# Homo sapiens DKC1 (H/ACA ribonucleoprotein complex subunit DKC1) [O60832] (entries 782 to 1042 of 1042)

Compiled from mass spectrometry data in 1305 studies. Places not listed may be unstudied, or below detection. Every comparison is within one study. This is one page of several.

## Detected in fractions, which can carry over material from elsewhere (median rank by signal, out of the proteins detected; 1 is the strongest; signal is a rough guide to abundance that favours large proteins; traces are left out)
K562 cells, extracellular vesicles — #290 of 1700 (2 studies, 240 to 340)
Huh7 cells, polysomes (Homo sapiens with Poliovirus) — #220 of 990 (1 study)
keratinocytes, integrin adhesion complexes — #270 of 1500 (1 study)
L363 cells, cell surface — #400 of 3000 (1 study)
Huh7 cells, polysomes (Homo sapiens with Zika virus) — #230 of 960 (1 study)
HF-TERT fibroblasts, cell surface (Homo sapiens with human cytomegalovirus) — #320 of 1700 (1 study)
BEAS-2B cells, nucleus — #470 of 3600 (1 study)
HCT116 cells, nucleus — #450 of 3100 (4 studies, 120 to 570)
AGS cells, extracellular vesicles — #310 of 1400 (1 study)
HEK293 cells, nucleoplasm — #500 of 3700 (2 studies, 290 to 710)
Huh7 cells, polysomes — #260 of 990 (1 study)
colorectal cancer cell lines, culture medium — #550 of 4100 (1 study)
KOPN-8 cells, cell surface — #410 of 2100 (1 study)
pancreatic cancer cell lines, culture medium — #590 of 4100 (1 study)
Huh7 cells, cytoplasm — #700 of 5700 (1 study)
HEK293F cells, nucleus — #680 of 5100 (1 study)
virions (Zaire ebolavirus with Homo sapiens) — #550 of 3300 (1 study)
MIA PaCa-2 cells, culture medium — #320 of 1100 (1 study)
kidney organoids, extracellular matrix — #580 of 3500 (1 study)
IMR-90 cells, insoluble fraction — #850 of 7300 (1 study)
AGS cells, extracellular vesicles (Homo sapiens with Helicobacter pylori) — #400 of 1600 (1 study)
KM12L4a cells, culture medium — #530 of 2700 (1 study)
lung cancer cell lines, culture medium — #650 of 4100 (1 study)
LoVo cells, extracellular vesicles — #470 of 2000 (1 study)
MCF-7 cells, extracellular vesicles — #520 of 2400 (2 studies, 340 to 700)
Jurkat cells, extracellular vesicles — #650 of 3600 (1 study)
rhabdomyosarcoma cells, membranes — #740 of 4500 (1 study)
K562 cells, NP-40-soluble fraction — #860 of 5400 (1 study)
NGP cells, plasma membrane — #870 of 5500 (1 study)
HEK293T cells, extracellular vesicles — #760 of 4200 (1 study)
kidney organoids, cellular fraction — #760 of 4100 (1 study)
SH-SY5Y cells, extracellular neuromelanin-like granules — #520 of 1900 (1 study)
HBEC34-KT cells, culture medium — #860 of 5000 (1 study)
MDA-MB-231 cells, extracellular vesicles — #550 of 2000 (1 study)
PC-3 cells, membranes — #820 of 4600 (1 study)
HCT116 cells, membranes — #600 of 2400 (1 study)
HEK293 cells, polysome fractions 11-20 — #600 of 2300 (1 study)
cancer-associated fibroblasts, culture medium — #820 of 4100 (1 study)
NCI-H358 cells in decellularized lung scaffold, extracellular matrix extract (Homo sapiens with Rattus norvegicus) — #700 of 3000 (1 study)
SW480 cells, extracellular vesicles — #590 of 2000 (1 study)
HCT116 cells, cytoplasm — #750 of 3200 (1 study)
HEK293 cells, cytosol — #780 of 3500 (1 study)
COLO 205 cells, extracellular vesicles — #610 of 2100 (1 study)
MOLM-13 cells, mitochondria — #620 of 2100 (1 study)
SK-BR-3 cells, membranes — #700 of 2500 (1 study)
pancreatic cancer cell lines, nucleus — #840 of 2800 (1 study)
glioblastoma cells, mitochondria-associated membranes — #1500 of 7500 (1 study)
LAPC-4 cells, extracellular vesicles — #1300 of 5600 (1 study)
engineered vascular tissue, soluble extract — #1500 of 8100 (1 study)
cerebral cortex, microvessels — #1400 of 6100 (1 study)
angular gyrus, sarkosyl-insoluble fraction — #1700 of 7500 (1 study)
BLaER1 cells, chromatin — #1400 of 4800 (1 study)
iPSC-derived cardiac fibroblast matrix, decellularized extracellular matrix — #1500 of 5700 (1 study)
foreskin fibroblasts, cytoplasm — #1700 of 5900 (1 study)

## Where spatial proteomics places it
nucleus — U2OS cells, NCI-H1975 cells, NCI-H2009 cells, NCI-H727 cells, SGBS adipocytes, SGBS preadipocytes, iNeurons, CFBE41o- cells
nucleolus — HEK293 cells, THP-1 cells, HCT116 cells

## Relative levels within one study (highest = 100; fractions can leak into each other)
induced pluripotent stem cells 100, cortical neurons 45, neural progenitor cells 18
Kasumi-1 cells 100, ME-1 cells 95, KG-1 cells 87, RS4;11 cells 76, down to THP-1 cells 40
A375 cells 100, SK-MEL-3 cells 75, G-361 cells 73, SK-MEL-1 cells 71, down to SH-4 cells 41
KYSE-270 cells 100, SU.86.86 cells 63, TT cells 33, COR-L24 cells 31
2102Ep cells 100, embryonic stem cells 91, foreskin fibroblasts 46
SK-BR-3 cells membranes 100, PNT2 cells membranes 73, Caco-2 cells membranes 24
stromal vascular fraction 100, adipocytes 35, white adipose tissue 34
HuH-1 cells 100, HepG2 cells 96, Hep3B cells 87, HLE cells 77, down to SNU-182 cells 39
HPAC cells 100, PANC-1 cells 93, MIA PaCa-2 cells 77, SW1990 cells 71, down to Panc 10.05 cells 49
HuH-1 cells 100, HepG2 cells 96, Hep3B cells 86, HLE cells 77, down to SNU-182 cells 39
OVSAHO cells 100, ES-2 cells 68, NIH:OVCAR-3 cells 64, CaOV3 cells 62, down to SK-OV-3 cells 40
fractions of neural stem cells: nucleus 100, cytosol 27, whole 23
MCF10A cells 100, BT-549 cells 70, MDA-MB-231 cells 42
fractions of HEK293T cells: microsomes 100, whole 43, REEP5-positive ER membrane vesicles 19
fractions of HEK293T cells: microsomes 100, SEC61b-positive ER membrane vesicles 52, whole 47
fractions of MDA-MB-231 cells: small extracellular vesicles 100, blebbisomes 43, large extracellular vesicles 41, motile vesicles 30

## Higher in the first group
human A375 melanoma cells | CR-1-31-B (10 nM, 36 h) vs DMSO | 1.6x (n=4)
surgically resected breast tissue from patients with triple-negative breast cancer | triple-negative breast tumor vs matched adjacent non-tumor tissue | 1.7x (n=9)
extracellular vesicles isolated from the interstitium of human colon tissue | colon tumour vs non-tumour mucosa | 2.2x (n=10)
formalin-fixed paraffin-embedded tissue from colorectal cancer patients | primary colorectal cancer tumour vs normal colon tissue | 1.7x (n=16)
colon tissue from colorectal cancer patients | colorectal cancer tumor vs adjacent normal tissue | 1.6x (n=45)
colorectal adenocarcinoma tissue of colorectal cancer patients vs colonic mucosa of colorectal cancer patients | colorectal adenocarcinoma vs matched benign colonic mucosa | 1.8x (n=15)
human neocortex-derived neuroepithelial stem cell cultures | 120 days of differentiation vs undifferentiated stem cells | 1.5x (n=2)
laser-microdissected epithelial cells from human fallopian tube lesions and high-grade serous carcinoma | STIL vs FOXJ1-negative epithelium | 1.5x (n=8)
human HEK293 cells | MRPS27 knockout vs wild type | 1.8x (n=4)
human HEK293 cells | MRPS31 knockout vs wild type | 1.5x (n=4)
human HEK293 wild-type cells | hypoxia (1% O2, 1 week) vs normoxia (21% O2) | 1.7x (n=3)
human HEK293T cells | MLN4924 vs DMSO in complete medium | 1.7x (n=4)
human HMC3 microglial cells | narciclasine (24 h) vs DMSO | 1.7x (n=3)
human HT29 colorectal cancer cells | PHD2 and GSTP1 double knockout vs control | 1.5x (n=3)
polysomes isolated from human Huh7 cells | poliovirus (3 h) vs mock | 2.3x (n=3)
polysomes isolated from human Huh7 cells | poliovirus (4 h) vs mock | 3.3x (n=3)
human imBMEP-A immortalized bone marrow erythroid progenitor cells | day 7 vs day 0 of differentiation | 1.6x (n=8)
human induced pluripotent stem cells 201B7 vs human dermal fibroblasts HDF1388 in culture | iPSC 201B7 vs parental dermal fibroblasts | 2.1x (n=3)
small extracellular vesicles from the supernatant of human iPSC-derived astrocytes | JC polyomavirus infection (day 21) vs mock infection | 3.3x (n=4)
human Ff-I01 iPSCs differentiated into hepatocyte-like cells in 2D culture | day 17 of differentiation vs day 0 iPSCs | 1.6x (n=2)
human K562 cells | 10-fold excess cysteine vs complete medium (24 h) | 1.7x (n=4)
liver tissue from patients with hepatocellular carcinoma | hepatocellular carcinoma tumor vs adjacent non-tumor tissue | 2.1x (n=124)
human MCF7 breast cancer cells | tamoxifen-resistant (TAMR) vs parental, both serum-starved and unstimulated | 1.8x (n=3)
human MCF7 breast cancer cells | tamoxifen-resistant (TAMR) cells with 4-hydroxytamoxifen vs parental cells in normal medium | 1.6x (n=3)
human MIA PaCa-2 pancreatic cancer cells | JPH203 vs untreated | 1.3x (n=3)
human OMM2.5 uveal melanoma cells expressing Cas9 with a doxycycline-inducible CDS2 sgRNA | doxycycline-induced CDS2 knockout vs DMSO vehicle | 1.4x (n=3)
pancreatic cells differentiated in vitro from human embryonic stem cell line HUES8 | day 59 duct-like organoids vs day 13 pancreatic progenitors | 1.5x (n=3)
patient-derived SU-DIPGXIII diffuse midline glioma cells | FB23-2 (8 µM, 24 h) vs DMSO | 2.4x (n=3)
human SW620 colorectal cancer cells | oxaliplatin vs untreated, both with scramble siRNA | 3.4x (n=3)
human SW620 colorectal adenocarcinoma cells vs human SW480 colorectal adenocarcinoma cells | SW620 vs SW480 cells | 1.4x (n=3)
chromatin fraction of human U2OS cells | H2O2 (60 min) vs untreated | 1.6x (n=4)

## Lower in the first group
human 22Rv1 prostate cancer cells vs human RWPE-1 benign prostate epithelial cells | 22Rv1 prostate cancer cells vs benign RWPE-1 cells, both in MEM | 1.7x (n=3)
human A375 melanoma cells | A922500 (DGAT1 inhibitor, 72 h) vs untreated | 1.6x (n=3)
extracellular vesicles isolated from human amniotic fluid | term vs second trimester gestation | 1.7x (n=6)
primary B cells isolated from human peripheral blood and cultured | EBV infection (4 days) vs uninfected | 1.4x (n=3)
primary B cells isolated from human peripheral blood and cultured | EBV infection (7 days) vs uninfected | 1.6x (n=3)
primary B cells isolated from human peripheral blood and cultured | EBV infection (14 days) vs uninfected | 1.7x (n=3)
primary B cells isolated from human peripheral blood and cultured | EBV infection (28 days) vs uninfected | 1.8x (n=3)
chronically stimulated human primary CD8+ T cells expanded in culture | TWS119 (7 µmol/L) vs DMSO | 2.3x (n=3)
human cerebral organoids derived from stem cells | day 70 vs day 0 of differentiation | 1.3x (n=4)
human cerebral organoids derived from stem cells | day 120 vs day 0 of differentiation | 1.4x (n=4)
10-week cortical organoids differentiated from human induced pluripotent stem cells vs human induced pluripotent stem cells (UCLiOO017-A-1 line) | cortical organoids (IDMA medium) vs undifferentiated iPSCs | 3.1x (n=3)
10-week cortical organoids differentiated from human induced pluripotent stem cells vs human induced pluripotent stem cells (UCLiOO017-A-1 line) | cortical organoids (BrainPhys medium) vs undifferentiated iPSCs | 4.9x (n=3)
human H1688 small cell lung cancer cells stably expressing ZsGreen | ADAM12S overexpression vs ZsGreen control | 1.5x (n=3)
human HCC827 lung adenocarcinoma cells | gefitinib-resistant HCC827/GR vs parental HCC827 | 1.5x (n=3)
human HEK293 cells | formalin fixation vs fresh-frozen, 120 min heat incubation | 2.1x (n=4)
human induced pluripotent stem cells undergoing hepatogenic differentiation | day 12 of hepatogenic differentiation vs day 0 undifferentiated | 1.6x (n=4)
human induced pluripotent stem cells undergoing hepatogenic differentiation | day 12 of HC3X differentiation vs day 0 undifferentiated | 2.5x (n=4)
human induced pluripotent stem cells undergoing hepatogenic differentiation | day 20 of HC3X differentiation vs day 0 undifferentiated | 2.6x (n=4)
3D spheroids of primary human hepatocytes | serum-free substitute vs fetal bovine serum at seeding, 3 weeks culture | 1.6x (n=4)
human Huh7 hepatoma cells | SARS-CoV infection (24 h) vs mock | 1.6x (n=3)
human Huh7 hepatoma cells | SARS-CoV infection (48 h) vs mock | 1.6x (n=3)
H9 human embryonic stem cells differentiating into induced neurons by NGN2 induction | day 1 vs day 0 of neuronal differentiation | 2.4x (n=2)
H9 human embryonic stem cells differentiating into induced neurons by NGN2 induction | day 2 vs day 0 of neuronal differentiation | 3.1x (n=2)
H9 human embryonic stem cells differentiating into induced neurons by NGN2 induction | day 4 vs day 0 of neuronal differentiation | 2.9x (n=2)
H9 human embryonic stem cells differentiating into induced neurons by NGN2 induction | day 6 vs day 0 of neuronal differentiation | 2.8x (n=2); this study has 3 more such comparisons
human iPSC-derived NGN2-induced glial-free excitatory neurons (igNeurons) differentiated from iPSCs | 9 days of differentiation vs undifferentiated iPSCs | 2.8x (n=3)
human iPSC-derived NGN2-induced glial-free excitatory neurons (igNeurons) differentiated from iPSCs | day 40 neurons vs undifferentiated iPSCs | 5.9x (n=3)
human iPSC-derived cells carrying doxycycline-inducible NGN2, cultured feeder-free | day 7 of neuronal induction vs undifferentiated iPSCs | 1.7x (n=3)
human iPSC-derived cells carrying doxycycline-inducible NGN2, cultured feeder-free | day 14 of neuronal induction vs undifferentiated iPSCs | 1.9x (n=3)
human iPSC-derived cardiomyocytes | day 60 vs day 5 of maturation, wild type | 2.7x (n=3)
human iPSC-derived cardiomyocytes | day 60 vs day 5 of maturation, cTnC D65A mutant | 2.3x (n=3)
human induced pluripotent stem cells differentiated into keratinocytes in culture | day 17 of differentiation vs day 0 | 1.9x (n=5)
human KOLF2.1J iPSCs differentiated into neurons in culture | day 10 of neuronal differentiation vs undifferentiated iPSCs | 1.6x (n=5)
human KOLF2.1J iPSCs differentiated into neurons in culture | day 14 of neuronal differentiation vs undifferentiated iPSCs | 1.6x (n=5)
human KOLF2.1J iPSCs differentiated into neurons in culture | day 21 of neuronal differentiation vs undifferentiated iPSCs | 2x (n=5)
human KOLF2.1J iPSCs differentiated into neurons in culture | day 28 of neuronal differentiation vs undifferentiated iPSCs | 1.9x (n=5)
lysosomes isolated by Lyso-IP from human K562 CRISPRi cells (total lysosomal extract) | MYLIP knockdown vs non-targeting control | 1.7x (n=3)
lysosomes isolated by Lyso-IP from human K562 CRISPRi cells (total lysosomal extract) | ATP6V1E1 knockdown vs non-targeting control | 1.8x (n=3)
RNA-crosslinked protein interphase (OOPS) from human KU812 cells | RUNX1 depletion vs control | 1.5x (n=3)
human LUHMES cells differentiated towards neurons in culture | day 15 of differentiation vs day 0, wild type | 1.8x (n=3)
human MCF10A cells | TGF-β1 (10 days) vs untreated | 1.3x (n=2)
human MDA-MB-231 breast cancer cells | palbociclib (7 days) vs DMSO, in serum-containing medium | 1.6x (n=2)
human MDA-MB-231 breast cancer cells | palbociclib (7 days) vs DMSO, serum-free medium for the last 24 h | 1.3x (n=3)
human MDA-MB-231 breast cancer cells vs human MCF-10A breast epithelial cells | MDA-MB-231 triple-negative breast cancer cells vs non-tumorigenic MCF-10A cells | 2.4x (n=9)
WHO grade I meningioma tumour tissue from patients | formalin-fixed paraffin-embedded vs fresh frozen preservation | 2.3x (n=8)
human NCI-H510 small cell lung cancer cells with doxycycline-inducible ONECUT2 | ONECUT2 induction with doxycycline vs uninduced | 2.2x (n=4)
neural progenitor cells differentiated from human induced pluripotent stem cells vs human induced pluripotent stem cells | neural progenitor cells vs pluripotent stem cells | 5.5x (n=6)
iPSC-derived neural stem cells from human donors | 3D neurosphere culture vs 2D monolayer culture | 1.4x (n=5)
human PC3 prostate cancer cells vs human RWPE-1 benign prostate epithelial cells | PC3 prostate cancer cells vs benign RWPE-1 cells, both in MEM | 2.1x (n=3)
human ReNcell neural stem cells differentiated into neurons | day 18 vs day 0 of neuronal induction, 2D culture | 1.3x (n=2)
human RPE1 cells arrested in G1 with palbociclib | palbociclib alone (enlarged) vs palbociclib plus Torin1 for 6 days | 1.6x (n=3)
human SH-SY5Y neuroblastoma cells | retinoic acid then retinoic acid plus TPA in 3% FBS for 6 days vs undifferentiated | 1.6x (n=3)
culture supernatant of human U937 cells | IDN-6556 added to TNF plus Smac mimetic (3 h) | 3.2x (n=4)

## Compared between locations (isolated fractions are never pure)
Homo sapiens | embryonal carcinoma cells vs foreskin fibroblasts | 2.3x higher (n=3)
Homo sapiens A549 cells | late vs early endosomes, infected without amphotericin B | 2x lower (n=3)
Homo sapiens | primary adipocytes vs stromal vascular fraction | 2.9x lower (n=7)
archival FFPE triple-negative breast cancer tissue, laser-microdissected cellular neighborhoods | immune-enriched vs tumor-enriched cellular neighborhood | 2x lower (n=4)
Homo sapiens culture medium | CAF secretome vs colorectal cancer cell secretome | 1.4x lower (n=9)
Homo sapiens CD4+ T cells | nucleus vs cytosol, resting cells | 8x higher (n=3)
cortical brain tissue of healthy adult humans | isolated cerebral vessels vs bulk cortical tissue | 7.7x higher (n=4)
Homo sapiens cultured cells | nucleus vs cytoplasm in mock-infected cells | 47x higher (n=4)
conditioned medium of human DiFi colorectal cancer cells | supermeres vs extracellular vesicle pellet, 2D culture | 3.5x lower (n=3)
conditioned medium of human DiFi colorectal cancer cells | supermeres vs extracellular vesicle pellet, 3D culture | quantified only in EV pellet 3D (n=3)
conditioned medium of human DiFi colorectal cancer cells grown in a 3D hollow-fiber bioreactor | non-vesicular fraction vs small EVs | quantified only in Non-vesicular (n=4)
Homo sapiens | embryonic stem cells vs foreskin fibroblasts | 2x higher (n=3)
laser-microdissected epithelial cells from human fallopian tube lesions and high-grade serous carcinoma | FOXJ1-positive vs FOXJ1-negative epithelium | 2.1x lower (n=25)
Homo sapiens | fibroblasts vs iPSCs | 1.6x lower (n=3)
Homo sapiens | foreskin fibroblasts vs H9 embryonic stem cells | 1.4x lower (n=3)
Homo sapiens | foreskin fibroblasts vs HS980 embryonic stem cells | 1.6x lower (n=3)
Homo sapiens foreskin fibroblasts | nuclear vs cytoplasmic fraction, mock-infected | 10x higher (n=3)
Homo sapiens HEK293F cells | nuclear fraction vs cytoplasmic fraction | 10x higher (n=4)
human HEK293T cells expressing cleavable epitope-tagged REEP5 | microsomes vs cell lysate | 2.1x higher (n=3)
human HEK293T cells expressing cleavable epitope-tagged SEC61b | microsomes vs cell lysate | 2x higher (n=3)
Homo sapiens | HepG2 cells vs PH5CH hepatocytes | 1.6x higher (n=3)
Homo sapiens | HUVECs vs iPSCs | 2.7x lower (n=3)
Homo sapiens | hiPS cells vs HEK293 cells, both carrying inducible KRAB-dCas9 | 1.6x lower (n=3)
Homo sapiens iPSC-derived cortical neurons | neurites vs somata, wild-type ZNF804A | 2.7x lower (n=5)
Homo sapiens | KURAMOCHI vs OVSAHO cells | 2.1x lower (n=6)
sorted cells of the IDH1-mutant astrocytoma-derived line LGG275 after growth factor withdrawal | CD44-negative GLAST-negative oligodendrocyte-like cells vs CD44-positive GLAST-positive astrocyte-like cells | 1.6x higher (n=3)
extracellular vesicles from human MDA-MB-231 breast cancer cells | MoVes vs small EVs | 3.2x lower (n=3)
Homo sapiens | monocytes vs CD8+ T cells | 2.2x lower (n=4)
human neural stem cells | nucleus vs whole cell input | 4.2x higher (n=4)
human neural stem cells | nucleus vs cytosol | 3.7x higher (n=4)
Homo sapiens | stroma vs tumor epithelium | 2.6x lower (n=15)
Homo sapiens | PC3 vs 22RV1 cells, both vehicle controls in full medium | 3.3x higher (n=2)
Homo sapiens | RKO cells vs iPSCs | 1.5x higher (n=3)
Homo sapiens | SCC-25 cells vs HSC-6 cells | 1.6x lower (n=3)
human SW480 colorectal cancer cells | small extracellular vesicles vs cell lysate | quantified only in SW480 lysate (n=3)
human SW480 colorectal cancer cells | small membrane-bound remnants vs cell lysate | 3x lower (n=3)
Homo sapiens | whole adipose tissue vs stromal vascular fraction | 2.9x lower (n=7)

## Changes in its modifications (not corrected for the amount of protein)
K291 acetylation (O60832): human HAP1 cells | HDAC3 knockout with catalytically inactive HDAC3 vs wild type | 2.1x higher (n=3)
K443 acetylation (O60832): human HAP1 cells | HDAC3 knockout with catalytically inactive HDAC3 vs wild type | 1.4x higher (n=3)
S21 phosphorylation (O60832): human BE(2)-C MYCN-amplified neuroblastoma cells | vincristine vs untreated | 3.1x higher (n=3)
S21 phosphorylation (O60832): human BL-2 Burkitt lymphoma cells | 30 min anti-IgM stimulation vs unstimulated, both with DMSO solvent | 1.4x lower (n=2)
S21 phosphorylation (O60832): human HCT116 cells | Salmonella infection (2 h) vs uninfected | 2.2x lower (n=3)
S21 phosphorylation (O60832): human HCT116 cells | Salmonella infection for 2 h vs 30 min | 1.6x lower (n=3)
S21 phosphorylation (O60832): human HMEC-1 microvascular endothelial cells | cardiac progenitor cell EVs (30 min) vs PBS | 3x higher (n=3)
S21 phosphorylation (O60832): human MIA PaCa-2 pancreatic cancer cells | MRTX1257 (24 h) vs DMSO | 2.1x lower (n=4)
S21 phosphorylation (O60832): human OVCAR5 ovarian cancer cells | cisplatin for 24 h vs untreated, V5 control cells | 2.3x lower (n=4)
S21 phosphorylation (O60832): human OVCAR5 ovarian cancer cells | cisplatin for 24 h vs untreated, V5-CT45 cells | 2.5x lower (n=4)
S21 phosphorylation (O60832): human PANC-1 pancreatic carcinoma cells | vvDD-IL2 vaccinia virus infection vs mock | 1.9x lower (n=4)
S21 phosphorylation (O60832): human pancreatic ductal adenocarcinoma cells | copanlisib (24 h) vs vehicle control (24 h) | 2x lower (n=3)
S21 phosphorylation (O60832): human pancreatic ductal adenocarcinoma cells | copanlisib plus subasumstat (24 h) vs vehicle control (24 h) | 2.2x lower (n=3)
S21 phosphorylation (O60832): human retinal pigment epithelial cells | USP7 inhibitor (4 h) vs untreated | 1.6x lower (n=2)
S21 phosphorylation (O60832): human retinal pigment epithelial cells | okadaic acid vs untreated | 1.6x higher (n=3)
S21 phosphorylation (O60832): human skin-derived mast cells cultured from skin | SCF (8 min) vs untreated | 4.6x higher (n=3)
S21 phosphorylation (O60832): human pluripotent stem cells differentiating into cerebral organoids | 4 days vs 0 min of differentiation | 1.4x lower (n=4)
S21 phosphorylation (O60832): human pluripotent stem cells differentiating into cerebral organoids | 8 days vs 0 min of differentiation | 1.8x lower (n=4)
S21 phosphorylation (O60832): human SW837 colorectal cancer cells | MRTX1257 (24 h) vs DMSO | 2x lower (n=4)
S21 phosphorylation (O60832): human SW837 colorectal cancer cells | MRTX1257 (72 h) vs DMSO | 9.1x lower (n=4)
S21 phosphorylation (O60832): human U2OS osteosarcoma cells | ionizing irradiation vs untreated, urea lysis | 1.5x lower (n=3)
S451 phosphorylation (O60832): human 59M ovarian cancer cells | CT45 siRNA vs control siRNA, untreated | 1.6x higher (n=4)
S451 phosphorylation (O60832): human 59M ovarian cancer cells | CT45 siRNA vs control siRNA, carboplatin | 1.9x higher (n=4)
S451 phosphorylation (O60832): human liver cancer cells | PIM3 overexpression vs control | 2.7x lower (n=3)
S451 phosphorylation (O60832): human retinal pigment epithelial cells | okadaic acid vs untreated | 1.3x lower (n=3)
S451 phosphorylation (O60832): human RPE1 epithelial cells | DYRK1B-SFB overexpression (doxycycline, 36 h) vs DYRK1B control line | 1.4x lower (n=2)
S451 phosphorylation (O60832): differentiated human SGBS adipocytes at day 12 vs human SGBS preadipocytes | differentiated adipocytes (solvent) vs preadipocytes | 2.2x higher (n=4)
S451 phosphorylation (O60832): human SW837 colorectal cancer cells | MRTX1257 (72 h) vs DMSO | 1.5x higher (n=4)
S453 phosphorylation (O60832): human 59M ovarian cancer cells | CT45 siRNA vs control siRNA, untreated | 1.6x higher (n=4)
S453 phosphorylation (O60832): human 59M ovarian cancer cells | CT45 siRNA vs control siRNA, carboplatin | 2x higher (n=4)
S453 phosphorylation (O60832): human MCF-7 breast cancer cells | FGF4 (1 h) vs untreated | 4.5x higher (n=3)
S453 phosphorylation (O60832): human MM.1S multiple myeloma cells | z-VAD-FMK added to carfilzomib vs carfilzomib alone | 2.4x lower (n=3)
S453 phosphorylation (O60832): human RPE1 epithelial cells | DYRK1B-SFB overexpression (doxycycline, 36 h) vs DYRK1B control line | 1.4x lower (n=2)
S453 phosphorylation (O60832): differentiated human SGBS adipocytes at day 12 | 2 µM rosiglitazone vs solvent control | 1.6x lower (n=4)
S453 phosphorylation (O60832): differentiated human SGBS adipocytes at day 12 vs human SGBS preadipocytes | differentiated adipocytes (solvent) vs preadipocytes | 2.2x higher (n=4)
S453 phosphorylation (O60832): human SW837 colorectal cancer cells | MRTX1257 (72 h) vs DMSO | 1.3x higher (n=4)
S455 phosphorylation (O60832): human 59M ovarian cancer cells | CT45 siRNA vs control siRNA, untreated | 1.5x higher (n=4)
S455 phosphorylation (O60832): human 59M ovarian cancer cells | CT45 siRNA vs control siRNA, carboplatin | 1.7x higher (n=4)
S455 phosphorylation (O60832): human MM.1S multiple myeloma cells | z-VAD-FMK added to carfilzomib vs carfilzomib alone | 6.4x lower (n=3)
S455 phosphorylation (O60832): human OVCAR5 ovarian cancer cells | cisplatin for 24 h vs untreated, V5-CT45 cells | 2.9x higher (n=4)
S455 phosphorylation (O60832): human RPE1 epithelial cells | DYRK1B-SFB overexpression (doxycycline, 36 h) vs DYRK1B control line | 1.4x lower (n=2)
S455 phosphorylation (O60832): differentiated human SGBS adipocytes at day 12 | 2 µM rosiglitazone vs solvent control | 1.5x lower (n=4)
S455 phosphorylation (O60832): differentiated human SGBS adipocytes at day 12 vs human SGBS preadipocytes | differentiated adipocytes (solvent) vs preadipocytes | 2.1x higher (n=4)
S485 phosphorylation (O60832): mononuclear cells from acute myeloid leukemia patient blood, snap-frozen | overnight delay vs direct processing, both snap-frozen | 2.4x higher (n=2)
S485 phosphorylation (O60832): human MCF7 breast cancer cells | tamoxifen-resistant (TAMR) vs parental, both serum-starved and unstimulated | 3.8x higher (n=3)
S485 phosphorylation (O60832): human OVCAR5 ovarian cancer cells | cisplatin for 24 h vs untreated, V5-CT45 cells | 2.2x higher (n=4)
S485 phosphorylation (O60832): human PANC-1 pancreatic carcinoma cells | vvDD-IL2 vaccinia virus infection vs mock | 1.4x higher (n=4)
S485 phosphorylation (O60832): human retinal pigment epithelial cells | USP7 inhibitor (4 h) vs untreated | 1.5x higher (n=2)
S485 phosphorylation (O60832): human RPE1 epithelial cells | DYRK1B-SFB overexpression (doxycycline, 36 h) vs DYRK1B control line | 1.6x higher (n=2)
S485 phosphorylation (O60832): human pluripotent stem cells differentiating into cerebral organoids | 8 days vs 0 min of differentiation | 1.3x lower (n=4)
S494 phosphorylation (O60832): human PANC-1 pancreatic carcinoma cells | vvDD-IL2 vaccinia virus infection vs mock | 1.3x higher (n=4)
S494 phosphorylation (O60832): human retinal pigment epithelial cells | okadaic acid vs untreated | 1.3x lower (n=3)
S494 phosphorylation (O60832): human RPE1 epithelial cells | DYRK1B-SFB overexpression (doxycycline, 36 h) vs DYRK1B control line | 1.6x higher (n=2)
S494 phosphorylation (O60832): human T24 bladder cancer cells | hypoxia and glucose deprivation vs normoxia and glucose-replete | 2.2x higher (n=3)
S513 phosphorylation (O60832): human iPSC-derived alveolar epithelial type 2 cells carrying doxycycline-inducible KRAS G12D | doxycycline-induced KRAS G12D vs vehicle | 1.8x lower (n=4)
S513 phosphorylation (O60832): human Jurkat T cells | activation for 6 h vs unstimulated | 3.3x higher (n=3)
S513 phosphorylation (O60832): human OVCAR5 ovarian cancer cells | cisplatin for 24 h vs untreated, V5 control cells | 2.2x lower (n=4)
S513 phosphorylation (O60832): human OVCAR5 ovarian cancer cells | cisplatin for 24 h vs untreated, V5-CT45 cells | 2.1x lower (n=4)
S513 phosphorylation (O60832): human retinal pigment epithelial cells | okadaic acid vs untreated | 1.4x lower (n=3)
S513 phosphorylation (O60832): human RPE-1 retinal pigment epithelial cells | kinase-dead DYRK1A(K188R)-SFB vs wild-type DYRK1A-SFB overexpression | 1.4x lower (n=4)
S513 phosphorylation (O60832): human SW837 colorectal cancer cells | MRTX1257 (24 h) vs DMSO | 1.7x lower (n=4)
S513 phosphorylation (O60832): human SW837 colorectal cancer cells | MRTX1257 (72 h) vs DMSO | 4.3x lower (n=4)
T458 phosphorylation (O60832): human 59M ovarian cancer cells | CT45 siRNA vs control siRNA, untreated | 1.7x higher (n=4)
T458 phosphorylation (O60832): differentiated human SGBS adipocytes at day 12 vs human SGBS preadipocytes | differentiated adipocytes (solvent) vs preadipocytes | 2x higher (n=4)
T496 phosphorylation (O60832): human PANC-1 pancreatic carcinoma cells | vvDD-IL2 vaccinia virus infection vs mock | 1.8x higher (n=4)
T497 phosphorylation (O60832): differentiated human SGBS adipocytes at day 12 | 2 µM rosiglitazone vs solvent control | 3x lower (n=4)
T497 phosphorylation (O60832): differentiated human SGBS adipocytes at day 12 vs human SGBS preadipocytes | differentiated adipocytes (solvent) vs preadipocytes | 3.9x higher (n=4)
Y419 phosphorylation (O60832): human BL-2 Burkitt lymphoma cells | 30 min anti-IgM stimulation vs unstimulated, both with DMSO solvent | 2.2x higher (n=2)